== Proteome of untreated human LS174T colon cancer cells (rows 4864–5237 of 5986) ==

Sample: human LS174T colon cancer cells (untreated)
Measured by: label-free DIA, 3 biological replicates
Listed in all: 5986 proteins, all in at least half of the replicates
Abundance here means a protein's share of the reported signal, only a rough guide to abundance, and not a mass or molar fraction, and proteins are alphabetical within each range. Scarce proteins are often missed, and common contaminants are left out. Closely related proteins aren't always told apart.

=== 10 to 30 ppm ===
gene	protein_id
ABCB1	P08183
ABT1	Q9ULW3
ACSS1	Q9NUB1
ACTR3B	Q9P1U1
ADCK5	Q3MIX3
ALKBH5	Q6P6C2
AMY1B/AMY1C/AMY1A	P0DTE7
ANKRD40	Q6AI12
AP1S3	Q96PC3
APOD	P05090
APOL2	Q9BQE5
ARFGEF1	Q9Y6D6
ARHGEF10	O15013
ARMC8	Q8IUR7
ARVCF	O00192
ASRGL1	Q7L266
ATG101	Q9BSB4
ATG2A	Q2TAZ0
BCAS3	Q9H6U6
BCR	P11274
BMI1	P35226
BTBD2	Q9BX70
C17orf75	Q9HAS0
C2CD2	Q9Y426
C8orf34	Q49A92
CASP7	P55210
CBX4	O00257
CCNB2	O95067
CDC16	Q13042
CDC6	Q99741
CERS6	Q6ZMG9
CHD1L	Q86WJ1
CHUK	O15111
CMPK2	Q5EBM0
COL14A1	Q05707
COQ9	O75208
CRIPT	Q9P021
CUL7	Q14999
DEGS2	Q6QHC5
DENND11	A4D1U4
DHX40	Q8IX18
DNAJC16	Q9Y2G8
ENSEMBL:ENSBTAP00000007350	ENSEMBL:ENSBTAP00000007350
ENSEMBL:ENSBTAP00000024462	ENSEMBL:ENSBTAP00000024462
ENSEMBL:ENSBTAP00000025008	ENSEMBL:ENSBTAP00000025008
ENSEMBL:ENSBTAP00000037665	ENSEMBL:ENSBTAP00000037665
EPS8L1	Q8TE68
ERAP1	Q9NZ08
EXD2	Q9NVH0
FADS1	O60427
FAHD2A	Q96GK7
FAM111B	Q6SJ93
FAM114A1	Q8IWE2
FAM177A1	Q8N128
FAM20B	O75063
FAM8A1	Q9UBU6
FASTKD3	Q14CZ7
FKBP15	Q5T1M5
FMC1	Q96HJ9
FOXP4	Q8IVH2
FRRS1	Q6ZNA5
GDAP2	Q9NXN4
GDPD1	Q8N9F7
GNA12	Q03113
GPX2	P18283
HEATR5A	Q86XA9
HERPUD1	Q15011
HLA-H/HLA-A/HLA-C	P01893
HMOX1	P09601
IKBKB	O14920
INTS4	Q96HW7
IQGAP3	Q86VI3
ITM2C	Q9NQX7
KATNB1	Q9BVA0
KIF13A/KIF13B	Q9H1H9
KIF14	Q15058
KIF20A	O95235
KNSTRN	Q9Y448
LRCH4	O75427
MAP3K7	O43318
MBLAC2	Q68D91
MCOLN1	Q9GZU1
MED14	O60244
MED16	Q9Y2X0
MED19	A0JLT2
METTL15	A6NJ78
METTL8	Q9H825
MON1B	Q7L1V2
MST1R	Q04912
MT-CO3	P00414
MTG2	Q9H4K7
MTMR3	Q13615
NAA80	Q93015
NBN	O60934
NCDN	Q9UBB6
NIPBL	Q6KC79
NPDC1	Q9NQX5
NR2C2	P49116
NSRP1	Q9H0G5
NSUN6	Q8TEA1
NUDT15	Q9NV35
NUFIP1	Q9UHK0
OSGEPL1	Q9H4B0
PAFAH2	Q99487
PAPOLG	Q9BWT3
PARL	Q9H300
PCIF1	Q9H4Z3
PDSS1	Q5T2R2
PEF1	Q9UBV8
PIKFYVE	Q9Y2I7
PKMYT1	Q99640
PLEKHM2	Q8IWE5
PNKD	Q8N490
POLR3E	Q9NVU0
PRPF18	Q99633
PUS3	Q9BZE2
PVR	P15151
RABEPK	Q7Z6M1
RIN1	Q13671
RIPK2	O43353
RMC1	Q96DM3
RMDN2	Q96LZ7
RNF167	Q9H6Y7
RNGTT	O60942
SEPHS2	Q99611
SERPINA3	P01011
SETMAR	Q53H47
SIRT1	Q96EB6
SIRT5	Q9NXA8
SLC1A4	P43007
SLC29A2	Q14542
SLC52A2	Q9HAB3
SMG1	Q96Q15
SMPDL3A	Q92484
SMYD2	Q9NRG4
SORL1	Q92673
SPAG5	Q96R06
SRA1	Q9HD15
STAG1	Q8WVM7
STARD7	Q9NQZ5
STK3	Q13188
TAB2	Q9NYJ8
TACC1	O75410
TAMM41	Q96BW9
TCIRG1	Q13488
TGFBR1	P36897
THADA	Q6YHU6
TJAP1	Q5JTD0
TK2	O00142
TLE3	Q04726
TM2D3	Q9BRN9
TMEM120A	Q9BXJ8
TNFRSF10B	O14763
TNIP1	Q15025
TNS3	Q68CZ2
TRAF5	O00463
TRAPPC12	Q8WVT3
TSNARE1	Q96NA8
TSPAN14	Q8NG11
TSPAN5	P62079
TTC39C	Q8N584
TYW1	Q9NV66
UBQLN1	Q9UMX0
UGGT2	Q9NYU1
UMOD	P07911
USP28	Q96RU2
VPS53	Q5VIR6
WDR4	P57081
WDR83	Q9BRX9
WRAP73	Q9P2S5
WWP2	O00308
ZCCHC3	Q9NUD5
ZFYVE16	Q7Z3T8
ZGPAT	Q8N5A5
ZNF592	Q92610
ZNG1A	Q9BRT8
ZPR1	O75312

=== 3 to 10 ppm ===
gene	accession
ABCB8	Q9NUT2
ACBD6	Q9BR61
ADARB1	P78563
AGAP3	Q96P47
AHCYL2	Q96HN2
ANLN	Q9NQW6
AQP11	Q8NBQ7
ARNT	P27540
ASCC2	Q9H1I8
ATF2	P15336
ATN1	P54259
BACE2	Q9Y5Z0
BLM	P54132
CACTIN	Q8WUQ7
CASTOR2	A6NHX0
CASZ1	Q86V15
CBX2	Q14781
CCDC137	Q6PK04
CDCA7	Q9BWT1
CEP55	Q53EZ4
CHD1	O14646
CINP	Q9BW66
CIT	O14578
CLTB	P09497
COBL	O75128
COMMD7	Q86VX2
COQ3	Q9NZJ6
CRYBG1	Q9Y4K1
CUEDC2	Q9H467
DENND2D	Q9H6A0
DGCR8	Q8WYQ5
DHRS11	Q6UWP2
DNAAF2	Q9NVR5
DNAJC30	Q96LL9
DNMBP	Q6XZF7
DUS2	Q9NX74
ECE1	P42892
EMSY	Q7Z589
ENPP4	Q9Y6X5
EPC1	Q9H2F5
EXT2	Q93063
FAM193B	Q96PV7
FAM210A	Q96ND0
FASTKD1	Q53R41
FBXL18	Q96ME1
FBXO30	Q8TB52
FILIP1	Q7Z7B0
FOXA2	Q9Y261
FOXK2	Q01167
FRA10AC1	Q70Z53
GATC	O43716
GEN1	Q17RS7
GFM2	Q969S9
GINS1	Q14691
GINS3	Q9BRX5
GLYCTK	Q8IVS8
GNL3L	Q9NVN8
GPATCH11	Q8N954
GPN1	Q9HCN4
GSTZ1	O43708
H6PD	O95479
HDHD2	Q9H0R4
HEXIM2	Q96MH2
HIP1R	O75146
HYAL2	Q12891
IFNGR1	P15260
IGSF8	Q969P0
IRF2	P14316
ITFG1	Q8TB96
JADE3	Q92613
JMJD1C	Q15652
JPT1	Q9UK76
KAT6A	Q92794
KDM1B	Q8NB78
KIAA1217	Q5T5P2
KIF1C	O43896
KIF3B	O15066
KLHDC3	Q9BQ90
KLHL36	Q8N4N3
L3MBTL2	Q969R5
LENG8	Q96PV6
LRATD2	Q96KN1
LRP4	O75096
LRRC8A	Q8IWT6
MALT1	Q9UDY8
MAPKAPK2	P49137
MARCHF6	O60337
MARK3	P27448
MAU2	Q9Y6X3
MGMT	P16455
MGRN1	O60291
MICALL2	Q8IY33
MLXIPL	Q9NP71
MMADHC	Q9H3L0
MNAT1	P51948
MOB2	Q70IA6
MREG	Q8N565
MRPL57	Q9BQC6
MRTFB	Q9ULH7
MTMR6	Q9Y217
MTR	Q99707
MTRR	Q9UBK8
NAB1	Q13506
NAGA	P17050
NDFIP2	Q9NV92
NFATC2IP	Q8NCF5
NPEPL1	Q8NDH3
NUF2	Q9BZD4
PAN2	Q504Q3
PARVB	Q9HBI1
PEA15	Q15121
PFDN5	Q99471
PGK2	P07205
PHACTR4	Q8IZ21
PHKG2	P15735
PIK3R2	O00459
PJA2	O43164
PLCD1	P51178
POLE2	P56282
POLG2	Q9UHN1
POLR2G	P62487
POMK	Q9H5K3
PPFIBP1	Q86W92
PPM1H	Q9ULR3
PPM1L	Q5SGD2
PPP1R11	O60927
PRXL2B	Q8TBF2
PTP4A1	Q93096
QSOX1	O00391
RAB27A	P51159
RAB3A	P20336
RAD1	O60671
RCCD1	A6NED2
REEP3	Q6NUK4
RETREG2	Q8NC44
RHOF	Q9HBH0
RIOX2	Q8IUF8
RNASEH1	O60930
RNASEH2B	Q5TBB1
RNF10	Q8N5U6
RNF25	Q96BH1
ROBO1	Q9Y6N7
SCPEP1	Q9HB40
SDR39U1	Q9NRG7
SHFL	Q9NUL5
SLC12A6	Q9UHW9
SLC17A5	Q9NRA2
SLC25A20	O43772
SLC5A3	P53794
SLC5A6	Q9Y289
SLC6A6	P31641
SLCO3A1	Q9UIG8
SMARCAD1	Q9H4L7
SNIP1	Q8TAD8
SPECC1L	Q69YQ0
SPIN1	Q9Y657
SRD5A3	Q9H8P0
SRI	P30626
STK38	Q15208
STRIP1	Q5VSL9
SYF2	O95926
TAF12	Q16514
TAF5	Q15542
TAF6	P49848
TANGO6	Q9C0B7
TBC1D22A	Q8WUA7
TBC1D23	Q9NUY8
TCF7L2	Q9NQB0
TDRD3	Q9H7E2
TFB1M	Q8WVM0
TMEM104	Q8NE00
TMEM131	Q92545
TMEM141	Q96I45
TMEM222	Q9H0R3
TMEM259	Q4ZIN3
TMEM68	Q96MH6
TOMM40L	Q969M1
TRAPPC10	P48553
TRIM21	P19474
TRIP4	Q15650
TYK2	P29597
UBE2G1	P62253
UBLCP1	Q8WVY7
UBXN8	O00124
UPP1	Q16831
URGCP	Q8TCY9
USP25	Q9UHP3
USP8	P40818
WDR37	Q9Y2I8
WDR81	Q562E7
WDSUB1	Q8N9V3
WIPI2	Q9Y4P8
XXYLT1	Q8NBI6
YPEL5	P62699
ZDHHC5	Q9C0B5
ZMYM4	Q5VZL5
ZZEF1	O43149